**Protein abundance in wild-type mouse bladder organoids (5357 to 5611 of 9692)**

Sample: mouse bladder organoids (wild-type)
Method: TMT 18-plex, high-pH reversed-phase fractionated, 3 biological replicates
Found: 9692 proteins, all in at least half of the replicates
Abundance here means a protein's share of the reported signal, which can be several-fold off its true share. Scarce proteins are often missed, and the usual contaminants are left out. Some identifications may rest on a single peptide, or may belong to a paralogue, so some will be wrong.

Rank	Gene	Accession	Amount (ppm)
5357	Map4k3	Q99JP0	17
5358	Uck1	P52623	17
5359	Nrbf2	Q8VCQ3	17
5360	Bud13	Q8R149	17
5361	Bri3bp	Q8BXV2	17
5362	Zc3h8	Q9JJ48	17
5363	Foxo3	Q9WVH4	17
5364	Slc30a1	Q60738	17
5365	Serf1	O88892	17
5366	Agfg2	Q3TBU7	17
5367	Q9CWU4	Q9CWU4	17
5368	Zyg11b	Q3UFS0	17
5369	Mien1	Q9CQ86	17
5370	Runx2	Q08775	17
5371	Rap2c	Q8BU31	17
5372	Tomm6	Q9CQN3	17
5373	Gtpbp10	Q8K013	17
5374	Zfyve26	Q5DU37	17
5375	Nudt16	Q6P3D0	17
5376	Lmtk2	Q3TYD6	17
5377	Mapda	Q80SY6	17
5378	Gemin8	B1AVP5	17
5379	Tra2a	E9QP00	17
5380	Stx16	Q8BVI5	17
5381	Slc12a9	Q99MR3	17
5382	Acss3	Q14DH7	17
5383	Dus2	Q9D7B1	17
5384	Wdr20	Q3UWE6	17
5385	Ldb1	P70662	17
5386	Senp6	F6Z9A1	17
5387	Oscp1	Q8BHW2	17
5388	Zgpat	Q8VDM1	17
5389	Cib1	Q9Z0F4	17
5390	Slc35e1	Q8CD26	17
5391	Ccdc174	A0A0R4J0L8	17
5392	Prepl	Q8C167	17
5393	Fbxo6	Q9QZN4	17
5394	Rexo1	Q7TT28	17
5395	Grhl1	Q921D9	17
5396	Mindy1	Q76LS9	17
5397	Amacr	O09174	17
5398	Kbtbd2	G3X9X1	17
5399	Phka2	Q8BWJ3	17
5400	Sting1	Q3TBT3	17
5401	Fam20b	Q8VCS3	17
5402	Araf	P04627	17
5403	Alkbh6	Q8K2U2	17
5404	Gnb1	P62874	17
5405	Wdr4	Q9EP82	17
5406	Wdr76	A6PWY4	17
5407	Lage3	Q9CR70	17
5408	Alg8	Q6P8H8	17
5409	Smarca2	Q6DIC0	17
5410	Sppl2a	Q9JJF9	17
5411	Micos13	Q8R404	17
5412	Rasa2	P58069	17
5413	Arl14ep	Q8BIX3	17
5414	Fam210a	Q8BGY7	17
5415	Kansl3	A2RSY1	17
5416	Ralgps2	Q9ERD6	17
5417	Pwwp3a	Q6DID5	17
5418	Lipa	Q9Z0M5	17
5419	Usp6nl	Q80XC3	17
5420	Nbr1	K3W4P1	17
5421	Dstyk	Q6XUX1	17
5422	Iqsec1	A0A1D5RM83	17
5423	Rimoc1	Q8BR90	17
5424	Marchf5	Q3KNM2	17
5425	Nme3	Q9WV85	17
5426	Ndst1	Q3UHN9	17
5427	Dguok	Q9QX60	17
5428	Pms1	Q8K119	17
5429	Racgap1	Q9WVM1	17
5430	Q8K039	Q8K039	17
5431	Suv39h1	O54864	16
5432	Tgoln1	Q62313	16
5433	Dnaja4	Q9JMC3	16
5434	Cwc25	Q9DBF7	16
5435	Cep290	Q6A078	16
5436	mt-Nd2	P03893	16
5437	Fam193b	Q3U2K0	16
5438	Mphosph8	Q3TYA6	16
5439	Tmem192	Q9CXT7	16
5440	Cxxc1	Q9CWW7	16
5441	Tada3	Q8R0L9	16
5442	Ldhd	Q7TNG8	16
5443	Gyg	K3W4S6	16
5444	Ppp2ca	P63330	16
5445	Ireb2	Q811J3	16
5446	Zcchc4	Q8BKW4	16
5447	Rad18	Q9QXK2	16
5448	Scmh1	Q8K214	16
5449	Cacfd1	Q8BG21	16
5450	0610012G03Rik	A0A0J9YTR2	16
5451	Txnip	Q8BG60	16
5452	Borcs5	E9Q2W8	16
5453	Zbtb17	Q60821	16
5454	Ifih1	Q8R5F7	16
5455	Phyhip	Q8K0S0	16
5456	Nktr	P30415	16
5457	Ubp1	Q811S7	16
5458	Lcmt2	Q8BYR1	16
5459	Spdl1	Q923A2	16
5460	Crtap	Q9CYD3	16
5461	Cmss1	Q9CZT6	16
5462	Atad5	Z4YKQ9	16
5463	Lratd2	D3YXJ5	16
5464	St7	D3YUM7	16
5465	Ngdn	Q9DB96	16
5466	Ngef	Q8CHT1	16
5467	Timm21	Q8CCM6	16
5468	Usp46	D3YVU0	16
5469	Soat1	Q61263	16
5470	Tsen54	Q8C2A2	16
5471	Msh3	E9QPY6	16
5472	Slc12a6	Q924N4	16
5473	Cox15	Q8BJ03	16
5474	Hlcs	A0A2I3BPG4	16
5475	Slc26a2	Q62273	16
5476	Unc119	Q9Z2R6	16
5477	Fam135a	Q6NS59	16
5478	Tasor2	Q5DTT3	16
5479	Kctd5	Q8VC57	16
5480	Lgals1	P16045	16
5481	4931406C07Rik	A0A1L1SSF8	16
5482	Xpnpep3	B7ZMP1	16
5483	Adgrl2	A0A0G2JDE3	16
5484	Pank3	Q8R2W9	16
5485	Erbb3	Q61526	16
5486	Lrrc8d	Q8BGR2	16
5487	Utp6	Q8VCY6	16
5488	Sox2	Q60I23	16
5489	Selenow	P63300	16
5490	Ddhd2	Q80Y98	16
5491	Zbtb7b	Q64321	16
5492	Rere	Q80TZ9	16
5493	Mrpl27	Q99N92	16
5494	Atxn1l	P0C7T6	16
5495	Ugt2b34	Q8K154	16
5496	Tcaf2	Q921K8	16
5497	Srp19	Q9D104	16
5498	Pcif1	P59114	16
5499	Coq7	A0A140LIF0	16
5500	Tor4a	Q8BH02	16
5501	Fancd2	Q80V62	16
5502	Ube2q2	Q8K2Z8	16
5503	Bad	Q61337	16
5504	Ggta1	P23336	16
5505	Mtf2	E9QAD3	16
5506	Nfxl1	E9Q8I7	16
5507	Wdr59	Q8C0M0	16
5508	Acot13	Q9CQR4	16
5509	Aifm2	Q8BUE4	16
5510	Gga3	Q8BMI3	16
5511	Dnajb2	Q9QYI5	16
5512	Mttp	O08601	16
5513	Usp1	Q8BJQ2	16
5514	Fbxw11	Q5SRY7	16
5515	Plekhm2	A2ADE0	16
5516	Plekhg1	F6S200	16
5517	Prr14	Q7TPN9	16
5518	Pvr	Q8K094	16
5519	Max	P28574	16
5520	Eral1	Q9CZU4	16
5521	C1d	O35473	16
5522	Cbx2	P30658	16
5523	Bola3	E9Q705	16
5524	Fkbp1a	P26883	16
5525	Ranbp6	Q8BIV3	16
5526	Dhrsx	Q8VBZ0	16
5527	Mindy2	Q6PDI6	16
5528	Abcd4	O89016	16
5529	Ecd	Q9CS74	16
5530	Terf1	P70371	16
5531	Wnk4	Q80UE6	16
5532	Aen	Q9CZI9	16
5533	Phkg2	Q9DB30	16
5534	Bod1	Q5SQY2	16
5535	Tia1	P52912	16
5536	Stx17	Q9D0I4	16
5537	Fam117b	Q3U3E2	16
5538	Rgl2	Q61193	16
5539	Sft2d2	A0A0A6YX21	16
5540	Tfap2a	A0A286YD43	16
5541	Mfsd5	Q921Y4	16
5542	Tgfbr2	Q62312	16
5543	Spryd7	Q3TFQ1	16
5544	Cdh13	Q9WTR5	16
5545	Celsr2	Q9R0M0	16
5546	Vps26c	O35075	16
5547	Phospho1	Q8R2H9	16
5548	Znf687	Q9D2D7	16
5549	Ddr1	Q03146	16
5550	Ift70b	Q9CY00	16
5551	Pkp2	Q9CQ73	15
5552	Ipo13	Q8K0C1	15
5553	Mrps24	Q9CQV5	15
5554	Slc39a4	Q78IQ7	15
5555	Lgals8	Q9JL15	15
5556	Armc9	Q9D2I5	15
5557	Trabd	Q99JY4	15
5558	Rilpl1	Q9JJC6	15
5559	Gmip	Q6PGG2	15
5560	Cep152	A2AUM9	15
5561	Phc2	Q9QWH1	15
5562	Zfand2b	Q91X58	15
5563	Rab22a	P35285	15
5564	D7Ertd443e	A0A571BF30	15
5565	Mars2	Q499X9	15
5566	Lysmd1	Q9D0E3	15
5567	Mmaa	Q8C7H1	15
5568	Fkbp11	Q9D1M7	15
5569	Cep250	A3KGJ7	15
5570	Usf2	F6PWU6	15
5571	Ttk	Q3TPW2	15
5572	Dalrd3	Q6PJN8	15
5573	Crbn	Q8C7D2	15
5574	Erf	P70459	15
5575	Wwox	Q91WL8	15
5576	Sphk2	Q9JIA7	15
5577	Polr1f	Q78WZ7	15
5578	Camkk2	Q8C078	15
5579	Uqcrh	P99028	15
5580	Kdsr	Q6GV12	15
5581	Slc30a5	Q8R4H9	15
5582	Inpp5a	Q3TZT4	15
5583	Bend3	Q6PAL0	15
5584	Mboat1	Q8BH98	15
5585	Pi4k2b	Q8CBQ5	15
5586	Ten1	Q9D7K2	15
5587	Shprh	Q7TPQ3	15
5588	Amd1	P0DMN7	15
5589	Nsmce4a	G3XA30	15
5590	Blzf1	Q8R2X8	15
5591	Casp8ap2	Q9WUF3	15
5592	Pttg1ip	F6TFF2	15
5593	Kat2a	Q6P3Z8	15
5594	Rbck1	Q9WUB0	15
5595	Zfand6	Q9DCH6	15
5596	Zfp36l1	P23950	15
5597	Med29	Q9DB91	15
5598	Polr3f	Q921X6	15
5599	Brms1l	Q3U1T3	15
5600	Sdc4	O35988	15
5601	Slc25a22	E9PY45	15
5602	Itm2c	Q91VK4	15
5603	Dync2h1	Q45VK7	15
5604	Yif1a	A0A494B8Y8	15
5605	Gnpnat1	Q9JK38	15
5606	Pot1	Q91WC1	15
5607	Mrs2	Q5NCE8	15
5608	Psmg3	Q9CZH3	15
5609	Aida	Q8C4Q6	15
5610	Chka	O54804	15
5611	Wwc2	Q6NXJ0	15